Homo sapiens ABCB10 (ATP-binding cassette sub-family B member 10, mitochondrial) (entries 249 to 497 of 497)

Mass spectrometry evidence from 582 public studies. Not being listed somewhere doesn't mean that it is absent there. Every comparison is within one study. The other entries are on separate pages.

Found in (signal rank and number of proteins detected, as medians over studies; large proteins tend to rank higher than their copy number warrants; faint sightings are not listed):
LM3 cells: no. 3300 of 5300 (1 study)
right atrium: no. 3300 of 5200 (2 studies, 3200 to 3400)
QBI-293 cells: no. 3800 of 7000 (1 study)
IMR-90 cells: no. 3900 of 7500 (1 study)
GSC456 glioblastoma stem cells: no. 3800 of 7000 (1 study)
kidney tubular epithelial cells: no. 4400 of 9200 (1 study)
CD8+ CAR-T cells: no. 3600 of 6400 (1 study)
PANC-1 cells: no. 4200 of 8400 (1 study)
CD34+ hematopoietic stem/progenitor cells: no. 3800 of 7000 (1 study)
Ramos cells: no. 3800 of 6800 (1 study)
colon: no. 3500 of 5600 (2 studies, 2500 to 4400)
colon organoids: no. 4000 of 7500 (1 study)
SK-N-BE(2) cells: no. 4000 of 7600 (1 study)
LS174T cells: no. 3600 of 6000 (1 study)
EGI-1 cells: no. 3500 of 5800 (1 study)
SH-SY5Y cells: no. 4400 of 8700 (7 studies, 3000 to 6300)
OE33 cells: no. 3500 of 5500 (1 study)
A549 cells (Homo sapiens with Human adenovirus C serotype 5): no. 3500 of 5600 (1 study)
OVCAR-8 cells: no. 3600 of 6000 (1 study)
cerebral organoids: no. 4100 of 7800 (1 study)
placenta barrier model: no. 3900 of 7000 (1 study)
U2OS cells: no. 4100 of 7500 (6 studies, 1700 to 4700)
DLD-1 cells: no. 4500 of 8900 (3 studies, 3000 to 4500)
bladder cancer cell lines: no. 3300 of 4900 (1 study)
transplanted colon organoids: no. 3900 of 6700 (1 study)
valve interstitial cells: no. 4100 of 7600 (1 study)
RD cells: no. 4200 of 7700 (2 studies, 2800 to 5600)
WM239A cells: no. 4000 of 7200 (1 study)
brain: no. 3500 of 5500 (2 studies, 2800 to 4300)
Panc 10.05 cells: no. 3500 of 5500 (1 study)
MCF7 cells: no. 4300 of 7800 (10 studies, middle half 3900 to 4800)
lung adenocarcinoma cells: no. 4100 of 7100 (2 studies, 3500 to 4700)
HFF-1 cells (Homo sapiens with Human betaherpesvirus 5): no. 3400 of 5100 (1 study)
COR-L24 cells: no. 4500 of 8500 (1 study)
SKOV3-IP1 cells: no. 3800 of 6300 (1 study)
SNU-423 cells: no. 4000 of 6600 (1 study)
BT-20 cells: no. 3800 of 6000 (2 studies, 2800 to 4800)
cancer-associated fibroblasts: no. 4000 of 6700 (2 studies, 3800 to 4200)
GAMG cells: no. 4100 of 7000 (2 studies, 3400 to 4700)
tonsil: no. 3500 of 5000 (1 study)
pancreatic stroma: no. 3600 of 5300 (1 study)
synovial fibroblasts: no. 3800 of 6000 (1 study)
KURAMOCHI cells: no. 3500 of 5100 (1 study)
SEM cells: no. 4500 of 8100 (1 study)
HaCaT cells (Homo sapiens with Human alphaherpesvirus 1): no. 3800 of 5800 (1 study)
medulloblastoma: no. 4500 of 8200 (1 study)
PEO1 cells: no. 4000 of 6300 (1 study)
medulloblastoma tumor: no. 4600 of 8300 (1 study)
CA1 region of hippocampus: no. 3700 of 5300 (1 study)
astrocytes: no. 3800 of 5600 (1 study)
endothelial colony forming cells: no. 4600 of 8300 (1 study)
SNU-C5 cells (Homo sapiens with Escherichia coli): no. 4900 of 9100 (1 study)
brain microvascular endothelial cells: no. 4100 of 6500 (2 studies, 3500 to 4700)
cardiac organoids: no. 4100 of 6600 (1 study)
SW1990 cells: no. 4300 of 7000 (1 study)
MelJuSo cells: no. 4200 of 6700 (1 study)
MFM223 and MDA-MB-231 cells: no. 4300 of 6900 (1 study)
iPSC-derived cardiomyocytes: no. 4200 of 6500 (3 studies, 3200 to 6500)
kidney cortex: no. 4100 of 6200 (1 study)
HMC3 cells: no. 4700 of 8100 (2 studies, 4000 to 5300)
cancer cell lines: no. 4300 of 6900 (2 studies, 4300 to 4400)
BT-549 cells: no. 4400 of 7200 (2 studies, 3700 to 5200)
KBM-7 cells: no. 4500 of 7500 (1 study)
VCaP cells: no. 4400 of 7100 (1 study)
Caco-2 cells (Homo sapiens with Severe acute respiratory syndrome coronavirus 2): no. 4500 of 7400 (1 study)
Calu-3 cells: no. 4500 of 7400 (2 studies, 4100 to 4900)
SNU-C5 cells: no. 4700 of 8000 (1 study)
iPSC-derived astrocytes: no. 4400 of 6900 (3 studies, 2500 to 4700)
OPM-2 cells: no. 4800 of 8100 (1 study)
MRC-5 cells: no. 4100 of 5900 (1 study)
trophectoderm-like cells: no. 4900 of 8600 (1 study)
HT-29 cells: no. 5100 of 9100 (3 studies, 3800 to 5100)
LPS141 cells: no. 4300 of 6600 (1 study)
AGS cells: no. 4300 of 6500 (2 studies, 3500 to 5100)
mesangial cells: no. 4400 of 6800 (1 study)
synovial membrane: no. 4500 of 7000 (1 study)
DAOY cells: no. 4500 of 7000 (1 study)
MCF7 and T47D cells: no. 4600 of 7400 (1 study)
induced pluripotent stem cells: no. 4700 of 7800 (3 studies, 2500 to 6400)
SK-MEL-2 cells: no. 4400 of 6600 (1 study)
Calu-3 cells (Homo sapiens with Severe acute respiratory syndrome coronavirus 2): no. 4700 of 7400 (3 studies, 4200 to 5000)
KM12C cells: no. 4500 of 6800 (1 study)
BLM cells: no. 4800 of 7700 (1 study)
renal proximal tubular epithelial cells: no. 4800 of 7500 (1 study)
A431 cells: no. 4900 of 8000 (2 studies, 4600 to 5200)
HFFF2 cells: no. 4500 of 6700 (1 study)
renal proximal tubular epithelial cells (Homo sapiens with BK polyomavirus): no. 4800 of 7500 (1 study)
liver metastasis: no. 4600 of 7000 (1 study)
LNCaP AI cells: no. 4600 of 6700 (1 study)
U-87 MG cells: no. 5000 of 7900 (2 studies)
iPSC-derived endothelial cells: no. 4600 of 6700 (1 study)
hESC-derived organoids: no. 4800 of 7200 (1 study)
pancreatic tumor: no. 4900 of 7600 (1 study)
lung: no. 5600 of 9800 (2 studies, 4300 to 6900)
ovarian tumor: no. 4900 of 7300 (3 studies, 4300 to 5300)
dermal fibroblasts: no. 4800 of 7100 (2 studies, 4000 to 5600)
SK-MEL-147 cells: no. 5100 of 8000 (1 study)
SK-MEL-28 cells: no. 6100 of 11000 (1 study)
OV81.2 cells: no. 5000 of 7200 (1 study)
A-498 cells: no. 5100 of 7400 (1 study)
embryonic stem cells: no. 5400 of 8000 (2 studies, 4600 to 6200)
LP-1 cells: no. 5500 of 8100 (1 study)
embryoid bodies: no. 6000 of 9500 (1 study)
Merkel cell carcinoma xenograft tumor (Homo sapiens with Mus musculus): no. 6300 of 11000 (1 study)
lung endothelial cells: no. 5700 of 8500 (1 study)
RC-K8 cells: no. 5500 of 7800 (1 study)
kidney endothelial cells: no. 5700 of 8500 (1 study)
foreskin fibroblasts: no. 5900 of 9000 (1 study)
brain endothelial cells: no. 5800 of 8500 (1 study)
aortic endothelial cells: no. 5800 of 8600 (1 study)

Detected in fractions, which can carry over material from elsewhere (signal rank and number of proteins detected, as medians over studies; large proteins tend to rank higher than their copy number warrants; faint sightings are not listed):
MOLM-13 cells, mitochondria: no. 230 of 2100 (1 study)
HEK293 cells, mitochondria: no. 540 of 3400 (5 studies, 190 to 880)
HEK293T cells, mitochondria: no. 540 of 2800 (2 studies, 500 to 570)
U2OS cells, mitochondria: no. 470 of 2100 (1 study)
HCT116 cells, mitochondria: no. 570 of 2700 (1 study)
K562 cells, mitochondria: no. 670 of 3100 (1 study)
adipocytes, mitochondria: no. 550 of 2000 (1 study)
SHEP21N cells, membranes: no. 740 of 3200 (1 study)
glioblastoma cells, mitochondria-associated membranes: no. 1200 of 7500 (1 study)
SH-SY5Y cells, mitochondria: no. 750 of 3000 (1 study)
HAP1 cells, mitochondria: no. 820 of 2700 (1 study)
K562 cells, lysosomes: no. 1100 of 3700 (1 study)
U2OS cells, mitochondria-enriched membranes: no. 1200 of 3900 (1 study)
PC-3 cells, membranes: no. 1300 of 4600 (1 study)

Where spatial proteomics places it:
mitochondrion: U2OS cells, NCI-H1568 cells, NCI-H1975 cells, NCI-H2009 cells, NCI-H727 cells, Flp-In 293 cells, MRC-5 cells, liver, HEK293 cells, SGBS adipocytes, THP-1 cells, iNeurons, CFBE41o- cells, A549 cells

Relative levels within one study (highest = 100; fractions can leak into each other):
biliary tract cancer cell lines 100, liver cancer cell lines 42, upper aerodigestive tract cancer cell lines 41, pancreas cancer cell lines 40, down to bone cancer cell lines 24
HCC1569 cells 100, SK-BR-3 cells 75, HCC1954 cells 67, HCC1187 cells 61, down to MCF7 cells 44
SUM149PT cells 100, CAL-51 cells 68, MDA-MB-157 cells 61, HCC1419 cells 53, down to MCF7 cells 41
HCC2157 cells 100, HCC1599 cells 60, BT-549 cells 54, MDA-MB-231 cells 53, down to HCC1937 cells 43
hepatocytes 100, liver sinusoidal endothelial cells 29, Kupffer cells 20, hepatic stellate cells 14
EOL-1 cells 100, OCI-AML2 cells 80, OCI-AML5 cells 64, MV4-11 cells 49, down to SD-1 cells 8
697 cells 100, Kasumi-10 cells 86, TMD5 cells 85, Kasumi-2 cells 83, down to DND-41 cells 28
TT cells 100, SU.86.86 cells 80, KYSE-270 cells 78, COR-L24 cells 33
Caco-2 cells membranes 100, SK-BR-3 cells membranes 57, PNT2 cells membranes 12
Jurkat cells 100, HEK293T cells 51, SK-N-AS cells 46, CAL-33 cells 34
HEK293T cells 100, HCT116 cells 94, RPE1 cells 64, U2OS cells 55
HuH-1 cells 100, Hep3B cells 100, HepG2 cells 68, HLF cells 60, down to SNU-387 cells 24
K562 cells 100, Jurkat cells 97, NCI-H1975 cells 52, SK-MEL-2 cells 31, down to NCI-H2030 cells 17
MIA PaCa-2 cells 100, Panc 10.05 cells 70, SW1990 cells 50, PANC-1 cells 38, down to AsPC-1 cells 21
HuH-1 cells 100, Hep3B cells 99, HepG2 cells 68, PH5CM-LTb1 cells 65, down to SNU-387 cells 23
K562 cells 100, MOLM-16 cells 77, NOMO-1 cells 49
fractions of HEK293T cells: whole 100, REEP5-positive ER membrane vesicles 97, microsomes 57
fractions of HEK293T cells: whole 100, SEC61b-positive ER membrane vesicles 94, microsomes 38
fractions of MDA-MB-231 cells: motile vesicles 100, blebbisomes 92, large extracellular vesicles 56, small extracellular vesicles 1

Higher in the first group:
22Rv1 prostate cancer cells vs benign RWPE-1 cells, both in MEM — human 22Rv1 prostate cancer cells vs human RWPE-1 benign prostate epithelial cells — 2.6-fold (n=3)
EBV infection (4 days) vs uninfected — primary B cells isolated from human peripheral blood and cultured — 1.5-fold (n=3)
EBV infection (7 days) vs uninfected — primary B cells isolated from human peripheral blood and cultured — 1.4-fold (n=3)
adipogenic differentiation (14 days) vs undifferentiated — human bone marrow-derived mesenchymal stromal cells expanded in culture — 2.9-fold (n=5)
cortical organoids (IDMA medium) vs undifferentiated iPSCs — 10-week cortical organoids differentiated from human induced pluripotent stem cells vs human induced pluripotent stem cells (UCLiOO017-A-1 line) — quantified only in IDMA organoid (n=3)
cortical organoids (BrainPhys medium) vs undifferentiated iPSCs — 10-week cortical organoids differentiated from human induced pluripotent stem cells vs human induced pluripotent stem cells (UCLiOO017-A-1 line) — quantified only in BrainPhys organoid (n=3)
rosiglitazone vs solvent control — adipocytes differentiated in culture from stromal vascular fraction cells of human subcutaneous adipose tissue — 2.8-fold (n=7)
late basophilic stage vs proerythroblast/early basophilic stage — FACS-sorted erythroid cells from in vitro differentiation of human CD34+ hematopoietic stem and progenitor cells — 1.6-fold (n=4)
HSV-1 infection 48 h vs 0 h — human gingival fibroblasts cultured in vitro — 1.6-fold (n=3)
HSV-1 infection 72 h vs 0 h — human gingival fibroblasts cultured in vitro — 1.5-fold (n=3)
YRDC knockdown vs control knockdown, both in high threonine medium — human GSC456 glioblastoma stem cells — 1.5-fold (n=4)
AAV5 triple transfection (72 h) vs mock transfection — human FreeStyle 293-F (HEK293) suspension cells — 1.6-fold (n=3)
hypoxia (1% O2, 1 week) vs normoxia (21% O2) — human HEK293 wild-type cells — 1.5-fold (n=3)
day 11 vs day 7 of culture — human hematopoietic stem cells cultured ex vivo — 20-fold (n=4)
induced hepatocytes vs iPSCs, both control — induced hepatocytes differentiated from human iPSCs in culture vs human induced pluripotent stem cells — 3.3-fold (n=5)
Ngn2-induced neurons (18 days) vs hiPSCs — human hiPSC-derived Ngn2-induced neurons vs human hiPSCs — 2.3-fold (n=2)
day 1 vs day 0 of neuronal differentiation — H9 human embryonic stem cells differentiating into induced neurons by NGN2 induction — 1.7-fold (n=2)
day 2 vs day 0 of neuronal differentiation — H9 human embryonic stem cells differentiating into induced neurons by NGN2 induction — 2.4-fold (n=2)
day 4 vs day 0 of neuronal differentiation — H9 human embryonic stem cells differentiating into induced neurons by NGN2 induction — 2.5-fold (n=2)
day 6 vs day 0 of neuronal differentiation — H9 human embryonic stem cells differentiating into induced neurons by NGN2 induction — 2.5-fold (n=2); this study has 3 more such comparisons
day 7 of neuronal induction vs undifferentiated iPSCs — human iPSC-derived cells carrying doxycycline-inducible NGN2, cultured feeder-free — 2-fold (n=3)
day 14 of neuronal induction vs undifferentiated iPSCs — human iPSC-derived cells carrying doxycycline-inducible NGN2, cultured feeder-free — 2.4-fold (n=3)
day 60 vs day 5 of maturation, wild type — human iPSC-derived cardiomyocytes — 5.5-fold (n=3)
iPSC-derived endothelial cells (day 21) vs undifferentiated iPSCs — human iPSC-derived endothelial cells vs human induced pluripotent stem cells — 2.7-fold (n=3)
day 17 of differentiation vs day 0 — human induced pluripotent stem cells differentiated into keratinocytes in culture — 1.8-fold (n=5)
day 3 of neuronal differentiation vs undifferentiated iPSCs — human KOLF2.1J iPSCs differentiated into neurons in culture — 2.5-fold (n=5)
day 7 of neuronal differentiation vs undifferentiated iPSCs — human KOLF2.1J iPSCs differentiated into neurons in culture — 2.8-fold (n=5)
day 10 of neuronal differentiation vs undifferentiated iPSCs — human KOLF2.1J iPSCs differentiated into neurons in culture — 3.8-fold (n=5)
day 14 of neuronal differentiation vs undifferentiated iPSCs — human KOLF2.1J iPSCs differentiated into neurons in culture — 4.1-fold (n=5); this study has 2 more such comparisons
day 7 of differentiation vs day 0 iPSCs — human Ff-I01 iPSCs differentiated into hepatocyte-like cells in 2D culture — 2.4-fold (n=3)
day 9 of differentiation vs day 0 iPSCs — human Ff-I01 iPSCs differentiated into hepatocyte-like cells in 2D culture — 1.9-fold (n=3)
day 11 of differentiation vs day 0 iPSCs — human Ff-I01 iPSCs differentiated into hepatocyte-like cells in 2D culture — 2.8-fold (n=3)
day 13 of differentiation vs day 0 iPSCs — human Ff-I01 iPSCs differentiated into hepatocyte-like cells in 2D culture — 5-fold (n=3); this study has 2 more such comparisons
imatinib-resistant ImR vs parental K562, both drug-free — human K562 chronic myeloid leukemia cells and their imatinib-resistant derivative ImR — 1.7-fold (n=4)
imatinib vs untreated in K562 — human K562 chronic myeloid leukemia cells and their imatinib-resistant derivative ImR — 1.4-fold (n=4)
differentiation day 4 (96 h) vs proliferating myoblasts (day -1) — immortalized human KM155C25 skeletal muscle satellite cells — 1.4-fold (n=3)
hepatocellular carcinoma vs intrahepatic cholangiocarcinoma on normal liver — fresh-frozen tumour tissue from patients with liver or bile duct cancers — 2.7-fold (n=6)
tamoxifen-resistant (TAMR) vs parental, both serum-starved and unstimulated — human MCF7 breast cancer cells — 1.7-fold (n=3)
long-term estrogen-deprived (LTED) cells in their own estrogen-free medium vs parental cells in normal medium — human MCF7 breast cancer cells — 1.5-fold (n=3)
long-term estrogen deprivation vs parental regular medium — human MCF7 breast cancer cells — 1.5-fold (n=3)
doxycycline-induced EWSR1-FLI1 knockdown vs untreated — human MHH-ES-1 Ewing sarcoma cells with doxycycline-inducible EWSR1-FLI1 shRNA — 2-fold (n=3)
5 uM brequinar (24 h) vs DMSO — human PaTu-8988T pancreatic cancer cells — 1.4-fold (n=3)
day 18 vs day 0 of neuronal induction, 2D culture — human ReNcell neural stem cells differentiated into neurons — 1.6-fold (n=2)
day 8 vs day 0 of neuronal induction, 3D culture — human ReNcell neural stem cells differentiated into neurons — 1.4-fold (n=2)
day 18 vs day 0 of neuronal induction, 3D culture — human ReNcell neural stem cells differentiated into neurons — 1.7-fold (n=2)
enlarged cells vs contact-inhibited cells, both in palbociclib for 6 days — human RPE1 cells arrested in G1 with palbociclib — 1.6-fold (n=3)
10 µM TCBPS vs DMSO (8 days) — in vitro differentiated human SGBS adipocytes — 1.5-fold (n=4)
differentiated vs undifferentiated, wild type — human SH-SY5Y neuroblastoma cells — 1.9-fold (n=3)
chronic vs acute stimulation at day 8 — in vitro stimulated primary human T cells — 2.1-fold (n=3)
MVA infection (12 h) vs mock-infected (12 h) — PMA-differentiated human THP-1 macrophages — 1.4-fold (n=2)

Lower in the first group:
BT-549 triple-negative breast cancer cells vs non-tumorigenic MCF-10A cells — human BT-549 breast cancer cells vs human MCF-10A breast epithelial cells — 1.7-fold (n=9)
hESC-macrophage engraftment vs no macrophages, day 3 — engineered cardiac microtissues from human embryonic stem cell-derived cardiomyocytes and fibroblasts — 1.5-fold (n=7)
BRG1 knockout after 8 months vs early time point — human HCT116 colorectal cancer cells — 1.4-fold (n=2)
HNF4A DNA-binding domain deletion vs wild type, at day 9 — hepatic progenitor cells (day 9 of differentiation) derived from human embryonic stem cells — 5.3-fold (n=4)
HNF4A SUMO consensus motif mutant (K365R, D367A) vs wild type, at day 9 — hepatic progenitor cells (day 9 of differentiation) derived from human embryonic stem cells — 1.5-fold (n=4)
HNF4A DNA-binding domain deletion vs wild type, at day 16 — immature hepatocytes (day 16 of differentiation) derived from human embryonic stem cells — 4.8-fold (n=4)
venetoclax-azacitidine resistant subline vs parental — human HL-60 acute myeloid leukemia cells — 2.1-fold (n=4)
ATRA (10 µM, 72 h) vs no ATRA, wild type — human HL-60 cells — 2-fold (n=2)
PHD2 and GSTP1 double knockout vs control — human HT29 colorectal cancer cells — 1.5-fold (n=3)
50 µM mitragynine (24 h) vs DMSO vehicle — human HT-29 colorectal adenocarcinoma cells — quantified only in vehicle control (n=5)
Inflachromene (5 days) vs untreated — proliferative early-passage human IMR90 lung fibroblasts — 1.7-fold (n=3)
iPSC 201B7 vs parental dermal fibroblasts — human induced pluripotent stem cells 201B7 vs human dermal fibroblasts HDF1388 in culture — 1.8-fold (n=3)
MYLIP knockdown vs non-targeting control — lysosomes isolated by Lyso-IP from human K562 CRISPRi cells (total lysosomal extract) — 1.5-fold (n=3)
HFrEF with right ventricular dysfunction vs non-failing donor hearts — left ventricular myocardium of human hearts — 2.1-fold (n=10)
lymphocyte-rich hepatocellular carcinoma vs adjacent normal tissue — formalin-fixed paraffin-embedded liver tissue from patients with hepatocellular carcinoma — 2.5-fold (n=13)
MALAT1 knockdown vs negative control — human LM3 hepatocellular carcinoma cells — 2.4-fold (n=3)
day 15 of differentiation vs day 0, wild type — human LUHMES cells differentiated towards neurons in culture — 1.8-fold (n=3)
TGF-β1 (10 days) vs untreated — human MCF10A cells — 1.4-fold (n=2)
MDA-MB-231 triple-negative breast cancer cells vs non-tumorigenic MCF-10A cells — human MDA-MB-231 breast cancer cells vs human MCF-10A breast epithelial cells — 2-fold (n=9)
IGF1 supplementation vs none, day 5 of differentiation — primary human myotubes differentiated in culture from skeletal muscle myoblasts in serum-free medium — 1.7-fold (n=4)
day 10 vs day 1 of differentiation, with IGF1 — primary human myotubes differentiated in culture from skeletal muscle myoblasts in serum-free medium — 1.7-fold (n=4)
5 uM brequinar (7 days) vs DMSO — human PaTu-8902 pancreatic cancer cells — 1.4-fold (n=3)
PC3 prostate cancer cells vs benign RWPE-1 cells, both in MEM — human PC3 prostate cancer cells vs human RWPE-1 benign prostate epithelial cells — 1.6-fold (n=3)
STAU1 knockdown vs control — human RD embryonal rhabdomyosarcoma cells — 2.2-fold (n=3)

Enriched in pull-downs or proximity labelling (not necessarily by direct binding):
FLAG-SPSB1 pull-down vs empty vector pull-down — anti-FLAG pull-downs from human 293FT cells — 7.7-fold (n=4)
RP11-433J24.5 microprotein pull-down vs FLAG control — anti-FLAG pull-downs from human cells expressing FLAG-tagged constructs — quantified only in RP11-433J24.5 bait (n=3)
TMEM126A-Flag pull-down vs wild-type control, digitonin — anti-FLAG pull-downs from human cultured cells — quantified only in TMEM126A-Flag Dig (n=3)
wild-type (0 h) CK1α pull-down vs CK1α knockout — anti-CK1α immunoprecipitates from human cultured cells — 2.9-fold (n=4)
wild-type (2 h) CK1α pull-down vs CK1α knockout — anti-CK1α immunoprecipitates from human cultured cells — 2.9-fold (n=4)
PHB2-BirA*-Flag pull-down vs BirA*-Flag alone — streptavidin pull-downs from human cultured cells expressing BirA*-Flag fusions — 4.7-fold (n=3)
NDUFA9 pull-down vs mitochondrial-targeted control, empty vector, DMSO — streptavidin pull-downs of mitochondrial fractions from human cultured cells expressing TurboID (BF) fusions — 2.6-fold (n=3)
ATP5A pull-down vs mitochondrial-targeted control, empty vector, DMSO — streptavidin pull-downs of mitochondrial fractions from human cultured cells expressing TurboID (BF) fusions — 4-fold (n=3)
RPAP3 BioID vs EGFP BioID, with FBS — streptavidin pull-downs of BioID-labelled proteins from human Flp-In T-REx 293 cells — 2.4-fold (n=3)
RPAP3 BioID vs EGFP BioID, starvation — streptavidin pull-downs of BioID-labelled proteins from human Flp-In T-REx 293 cells — 2.7-fold (n=3)
ADAR1 p150 EAA mutant bait vs GFP control bait, no interferon — tagged-bait pull-downs from human Flp-In T-REx 293 cells — 3.6-fold (n=3)
GFP-METTL9 pull-down vs GFP alone — GFP-Trap pull-downs from human HEK-293 T-REx Flp-In cells — quantified only in GFP-METTL9 (n=3)
GATAD1 S102A pull-down vs non-induced control — anti-FLAG pull-downs from human Flp-In T-REx HEK-293 cells expressing BirA-FLAG-GATAD1 — 2.1-fold (n=3)
MTS-APEX2 labelling pull-down vs negative control — streptavidin pull-downs of biotin-labelled proteins from human HEK293 cells expressing mitochondrial matrix-targeted APEX2 — 9.5-fold (n=3)
Af1521 beads vs empty beads, with wild-type PARP14 expressed — Af1521 macrodomain pull-downs from human HEK293T cells expressing YFP-PARP14 vs empty control-bead pull-downs from human HEK293T cells expressing YFP-PARP14 — 2.5-fold (n=5, technical repeats)
Af1521 beads vs empty beads, with macrodomain 1 mutant PARP14 expressed — Af1521 macrodomain pull-downs from human HEK293T cells expressing YFP-PARP14 vs empty control-bead pull-downs from human HEK293T cells expressing YFP-PARP14 — 2.4-fold (n=5, technical repeats)
AFG3L2-His pull-down vs cells without His-tagged bait — anti-His pull-downs from human HEK293T Flp-In T-REx cells after DSP cross-linking and digitonin lysis — 13-fold (n=4)
AFG3L2 E408Q-His pull-down vs cells without His-tagged bait — anti-His pull-downs from human HEK293T Flp-In T-REx cells after DSP cross-linking and digitonin lysis — 7.7-fold (n=4)
mEGFP-SEC22B pull-down vs mEGFP alone pull-down — GFP-Trap pull-downs from lentivirally transduced human HUVECs — 7.1-fold (n=3)

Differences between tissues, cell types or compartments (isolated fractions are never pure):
late vs early endosomes, infected without amphotericin B — Homo sapiens A549 cells — 1.6-fold higher (n=3)
membrane/organelle fraction vs cytosol, resting cells — Homo sapiens CD4+ T cells — 3.9-fold higher (n=3)
isolated cerebral vessels vs bulk cortical tissue — cortical brain tissue of healthy adult humans — 2.5-fold higher (n=4)
FOXJ1-positive vs FOXJ1-negative epithelium — laser-microdissected epithelial cells from human fallopian tube lesions and high-grade serous carcinoma — 1.7-fold higher (n=25)
microsomes vs cell lysate — human HEK293T cells expressing cleavable epitope-tagged REEP5 — 1.8-fold lower (n=3)
microsomes vs cell lysate — human HEK293T cells expressing cleavable epitope-tagged SEC61b — 2.4-fold lower (n=3)
hepatic stellate cells vs hepatocytes — Homo sapiens — 6.5-fold lower (n=3)
HepG2 cells vs PH5CH hepatocytes — Homo sapiens — 1.8-fold higher (n=3)
hiPS cells vs HEK293 cells, both carrying inducible KRAB-dCas9 — Homo sapiens — 7.5-fold lower (n=3)
KURAMOCHI vs OVSAHO cells — Homo sapiens — 2-fold lower (n=6)
liver sinusoidal endothelial cells vs hepatocytes — Homo sapiens — 3.4-fold lower (n=3)
MoVes vs small EVs — extracellular vesicles from human MDA-MB-231 breast cancer cells — 65-fold higher (n=3)